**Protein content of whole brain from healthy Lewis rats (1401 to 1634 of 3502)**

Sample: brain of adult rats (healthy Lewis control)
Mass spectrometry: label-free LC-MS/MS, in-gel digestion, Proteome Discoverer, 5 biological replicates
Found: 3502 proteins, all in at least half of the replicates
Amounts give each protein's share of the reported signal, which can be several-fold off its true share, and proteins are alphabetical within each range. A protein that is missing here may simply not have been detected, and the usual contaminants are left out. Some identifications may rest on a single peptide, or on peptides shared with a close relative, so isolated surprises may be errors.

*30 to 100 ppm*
id	name
AAC52683.1	Centaurin alpha
AAI60878.1	protein phosphatase 1, regulatory subunit 9B
AAI66766.1	PCK2 protein, partial
AAI69114.1	Ly6h protein, partial
AAP92591.1	
Abcb1	ATP-dependent translocase ABCB1
ABO77244.1	cytochrome b, partial (mitochondrion)
Adissp	Adipose-secreted signaling protein
AGS12824.1	cytochrome c oxidase subunit II (mitochondrion)
Agt	Angiotensinogen
Aip	AH receptor-interacting protein
Aldh5a1	Succinate-semialdehyde dehydrogenase, mitochondrial
Ap1m1	AP-1 complex subunit mu-1
Arfgef1	Brefeldin A-inhibited guanine nucleotide-exchange protein 1
Asah1	Acid ceramidase
Asap1	Arf-GAP with SH3 domain, ANK repeat and PH domain-containing protein 1
Atp5pf	ATP synthase peripheral stalk subunit F6, mitochondrial
Cbs	Cystathionine beta-synthase
Cdipt	CDP-diacylglycerol--inositol 3-phosphatidyltransferase
Cdk5rap2	CDK5 regulatory subunit-associated protein 2
Ckb	Creatine kinase B-type
Cmbl	Carboxymethylenebutenolidase homolog
Cnn3	Calponin-3
Copb1	Coatomer subunit beta
Crat	Carnitine O-acetyltransferase
Crip2	Cysteine-rich protein 2
Crmp1	Dihydropyrimidinase-related protein 1
Cryab	Alpha-crystallin B chain
Dctn4	Dynactin subunit 4
Dnaja1	DnaJ homolog subfamily A member 1
Dync2h1	Cytoplasmic dynein 2 heavy chain 1
Eci2	Enoyl-CoA delta isomerase 2
EDL77191.1	acylpeptide hydrolase, isoform CRA_a
EDL78024.1	rCG36803, isoform CRA_b
EDL78760.1	rCG55853, isoform CRA_b
EDL83678.1	Similar to fibronectin type 3 and SPRY domain-containing protein, isoform CRA_a
EDL84176.1	similar to RIKEN cDNA B230380D07 (predicted), isoform CRA_b
EDL85930.1	microtubule-associated protein 1 light chain 3 alpha, isoform CRA_c
EDL87781.1	
EDL89141.1	guanine nucleotide binding protein, alpha 11
EDL90910.1	rCG35675, isoform CRA_b
EDL93813.1	rCG57303, isoform CRA_c
EDL94133.1	Ca2+-dependent secretion activator, isoform CRA_a
EDL94914.1	bisphosphate 3'-nucleotidase 1, isoform CRA_c, partial
EDL95521.1	cullin 5
EDL96843.1	rCG60872, isoform CRA_b
EDM00031.1	Wolfram syndrome 1 homolog (human)
EDM03657.1	A kinase (PRKA) anchor protein 5
EDM05904.1	rCG34984, isoform CRA_b
EDM06643.1	WW domain binding protein 2, isoform CRA_b
EDM09977.1	RAS p21 protein activator 1, isoform CRA_a
EDM13513.1	RAN, member RAS oncogene family, isoform CRA_b
EDM18236.1	nuclear mitotic apparatus protein 1, isoform CRA_b
Eif3b	Eukaryotic translation initiation factor 3 subunit B
Eif3c	Eukaryotic translation initiation factor 3 subunit C
Eif4a3	Eukaryotic initiation factor 4A-III
Eif4e	Eukaryotic translation initiation factor 4E
Eif5	Eukaryotic translation initiation factor 5
Eif6	Eukaryotic translation initiation factor 6
Elavl1	ELAV-like protein 1
Ermn	Ermin
Ezr	Ezrin
Fahd1	Oxaloacetate tautomerase FAHD1, mitochondrial
Fam136a	Protein FAM136A
Fdxr	NADPH:adrenodoxin oxidoreductase, mitochondrial
Fnbp1	Formin-binding protein 1
Gc	Vitamin D-binding protein
Glrx	Glutaredoxin-1
Glrx3	Glutaredoxin-3
Gna13	Guanine nucleotide-binding protein subunit alpha-13
Gnaz	Guanine nucleotide-binding protein G(z) subunit alpha
Gnb4	Guanine nucleotide-binding protein subunit beta-4
Gpt	Alanine aminotransferase 1
Grk2	Beta-adrenergic receptor kinase 1
Grm1	Metabotropic glutamate receptor 1
Grm2	Metabotropic glutamate receptor 2
Gsta6	Glutathione S-transferase A6
Gstm2	Glutathione S-transferase Mu 2
Hmgcs2	Hydroxymethylglutaryl-CoA synthase, mitochondrial
Hsdl1	Inactive hydroxysteroid dehydrogenase-like protein 1
Hspa1l	Heat shock 70 kDa protein 1-like
Isyna1	Inositol-3-phosphate synthase 1
Itgb1	Integrin beta-1
Kif2a	Kinesin-like protein KIF2A
Manf	Mesencephalic astrocyte-derived neurotrophic factor
Mccc2	Methylcrotonoyl-CoA carboxylase beta chain, mitochondrial
Mpi	Mannose-6-phosphate isomerase
Mt-nd3	NADH-ubiquinone oxidoreductase chain 3
Mtarc2	Mitochondrial amidoxime reducing component 2
Myh4	Myosin-4
Negr1	Neuronal growth regulator 1
Nf1	Neurofibromin
Nlgn3	Neuroligin-3
NP_001004073.1	U6 snRNA-associated Sm-like protein LSm2 isoform 1
NP_001004252.1	Phenylalanine--tRNA ligase beta subunit
NP_001008287.1	Metaxin-2
NP_001013882.1	Peptidyl-tRNA hydrolase 2, mitochondrial
NP_001017386.1	Opalin
NP_001017487.1	BRI3-binding protein precursor
NP_001020866.1	COP9 signalosome complex subunit 5
NP_001041372.1	Serine/arginine-rich splicing factor 3
NP_001093606.2	Mitochondrial import inner membrane translocase subunit TIM16
NP_001094049.1	SUMO-activating enzyme subunit 2
NP_001094301.1	26S proteasome non-ATPase regulatory subunit 8
NP_001099275.1	Thioredoxin domain-containing protein 17
NP_001099283.1	Vacuolar protein sorting-associated protein 53 homolog
NP_001099504.2	CKLF-like MARVEL transmembrane domain-containing protein 5
NP_001099509.1	Magnesium-dependent phosphatase 1
NP_001099764.1	Acyl carrier protein, mitochondrial
NP_001099848.1	1-acyl-sn-glycerol-3-phosphate acyltransferase gamma
NP_001100116.1	NADH dehydrogenase [ubiquinone] 1 beta subcomplex subunit 6
NP_001100125.2	sialic acid synthase
NP_001100188.1	Protein FAM49A
NP_001100264.2	prefoldin subunit 5
NP_001100599.1	COP9 signalosome complex subunit 6
NP_001101141.1	PI-PLC X domain-containing protein 3
NP_001101165.1	vacuolar protein sorting-associated protein 72 homolog
NP_001101311.1	Rab GTPase-activating protein 1
NP_001101868.1	Hyaluronan and proteoglycan link protein 4 precursor
NP_001101897.1	prefoldin subunit 1
NP_001101961.2	NADP-dependent malic enzyme, mitochondrial
NP_001102043.1	Rab-like protein 6
NP_001102365.1	Bestrophin-2
NP_001103111.1	histone cluster 3 H2B family member b
NP_001104263.1	Splicing factor 1 isoform 1
NP_001108485.1	selenoprotein M precursor
NP_001120927.1	GDP-L-fucose synthase isoform a
NP_001129190.1	Phosphatidylinositol 3,4,5-trisphosphate-dependent Rac exchanger 1 protein
NP_001129713.1	Ephexin-1
NP_001163943.1	Cell cycle and apoptosis regulator protein 2
NP_001166810.1	SH3 domain-binding glutamic acid-rich-like protein
NP_001166981.2	Adenosylhomocysteinase 3
NP_001304678.1	aquaporin-4 isoform M1x
NP_112621.1	26S proteasome non-ATPase regulatory subunit 4
NP_113912.1	Secretory carrier-associated membrane protein 3
NP_114176.4	Heat shock protein beta-1
NP_446209.1	aminoacyl tRNA synthase complex-interacting multifunctional protein 1
NP_861437.1	Opsin-5
NP_899163.1	L-lactate dehydrogenase A-like 6B
NP_942032.1	ADP-ribosylation factor-like protein 6-interacting protein 1
NP_942081.2	protein MAL2
NP_997671.1	Prefoldin subunit 6
Nqo1	NAD(P)H dehydrogenase [quinone] 1
Pdcd10	Programmed cell death protein 10
Pdia4	Protein disulfide-isomerase A4
Phactr1	Phosphatase and actin regulator 1
Plcl1	Inactive phospholipase C-like protein 1
Ppm1e	Protein phosphatase 1E
Ppp1cc	Serine/threonine-protein phosphatase PP1-gamma catalytic subunit
Ppp1r14a	Protein phosphatase 1 regulatory subunit 14A
Ptgds	Prostaglandin-H2 D-isomerase
Ptgr2	Prostaglandin reductase 2
Pycr3	Pyrroline-5-carboxylate reductase 3
Rab4b	Ras-related protein Rab-4B
Rap1a	Ras-related protein Rap-1A
Rars1	Arginine--tRNA ligase, cytoplasmic
Rpl22	Large ribosomal subunit protein eL22
Rplp1	Large ribosomal subunit protein P1
Rps21	Small ribosomal subunit protein eS21
Ruvbl1	RuvB-like 1
Ryr2	Ryanodine receptor 2
Scarb2	Lysosome membrane protein 2
Shank1	SH3 and multiple ankyrin repeat domains protein 1
Slc25a10	Mitochondrial dicarboxylate carrier
Slmap	Sarcolemmal membrane-associated protein
Snx1	Sorting nexin-1
Srsf2	Serine/arginine-rich splicing factor 2
Ssbp1	Single-stranded DNA-binding protein, mitochondrial
Syn3	Synapsin-3
Syngap1	Ras/Rap GTPase-activating protein SynGAP
Tfrc	Transferrin receptor protein 1
Tmed9	Transmembrane emp24 domain-containing protein 9
Tmem11	Transmembrane protein 11, mitochondrial
Twf1	Twinfilin-1
Ufc1	Ubiquitin-fold modifier-conjugating enzyme 1
Vti1b	Vesicle transport through interaction with t-SNAREs homolog 1B
Wasf1	Actin-binding protein WASF1
XP_001053421.3	transcription elongation factor A protein-like 3
XP_001053747.2	guanine nucleotide-binding protein G(I)/G(S)/G(O) subunit gamma-4
XP_001072622.3	plexin-A1 isoform X2
XP_001074743.2	protein SCAI isoform X1
XP_002726630.1	LOW QUALITY PROTEIN: putative hydroxypyruvate isomerase isoform X1
XP_002727223.3	stromal membrane-associated protein 1 isoform X1
XP_003752928.1	regulator of nonsense transcripts 1 isoform X1
XP_003754356.1	histone H3.3-like
XP_006220792.1	EF-hand calcium-binding domain-containing protein 5 isoform X1
XP_006222579.1	dystrobrevin alpha isoform X10
XP_006224077.1	ADP-ribosylation factor-like protein 15 isoform X1
XP_006224375.1	uncharacterized protein C9orf172 homolog isoform X1
XP_006225779.1	protein EFR3 homolog B isoform X1
XP_006228472.1	immunity-related GTPase family Q protein isoform X1
XP_006229091.1	ruvB-like 2 isoform X1
XP_006229223.1	60S ribosomal protein L18 isoform X1
XP_006231124.1	cleavage and polyadenylation specificity factor subunit 7 isoform X1
XP_006232076.1	NAD kinase 2, mitochondrial isoform X1
XP_006232686.1	interleukin enhancer-binding factor 2 isoform X1
XP_006233569.1	far upstream element-binding protein 1 isoform X1
XP_006234648.1	apoptosis inhibitor 5 isoform X1
XP_006234842.1	leucine-rich repeat-containing protein 57 isoform X3
XP_006238572.1	protein mago nashi homolog isoform X1
XP_006240273.1	disheveled-associated activator of morphogenesis 1 isoform X1
XP_006240382.1	acyl-coenzyme A thioesterase 2, mitochondrial isoform X1
XP_006240683.1	kinesin light chain 1 isoform X1
XP_006243575.1	heterogeneous nuclear ribonucleoprotein Q isoform X1
XP_006245383.1	mitochondrial fission factor isoform X3
XP_006246686.1	eukaryotic initiation factor 4A-I isoform X1
XP_006246889.1	growth arrest-specific protein 7 isoform X1
XP_006251693.1	adenosine kinase isoform X1
XP_006253635.1	core histone macro-H2A.1 isoform X1
XP_006254778.1	sorting nexin-2 isoform X1
XP_008757362.1	spectrin beta chain, non-erythrocytic 4 isoform X1
XP_008759357.1	metaxin-1 isoform X1
XP_008761835.1	ubiquitin-conjugating enzyme E2 J1 isoform X2
XP_008763404.1	excitatory amino acid transporter 4 isoform X1
XP_008764699.1	glutamine--tRNA ligase isoform X1
XP_008765556.1	60S ribosomal protein L15-like
XP_008767075.1	protein phosphatase 1F isoform X1
XP_008768123.1	60S ribosomal protein L36a-like isoform X1
XP_008769143.2	von Willebrand factor A domain-containing protein 8 isoform X1
XP_017444495.1	GTPase HRas isoform X1
XP_017445096.1	glycogen synthase kinase-3 alpha isoform X1
XP_017445282.1	vesicular glutamate transporter 2 isoform X1
XP_017446219.1	TRAF2 and NCK-interacting protein kinase isoform X1
XP_017447079.1	syntaphilin isoform X1
XP_017447821.1	integrin alpha-V isoform X1
XP_017448367.1	cellular nucleic acid-binding protein isoform X1
XP_017450011.1	protein AHNAK2 isoform X2
XP_017450601.1	protein canopy homolog 2 isoform X1
XP_017453938.1	CAP-Gly domain-containing linker protein 1 isoform X1
XP_017454264.1	ATP-sensitive inward rectifier potassium channel 10 isoform X2
XP_017455286.1	synaptoporin isoform X1
XP_017458260.1	plexin-A4
XP_017459357.1	60S ribosomal protein L30-like
XP_343884.5	protein FAM98B isoform X1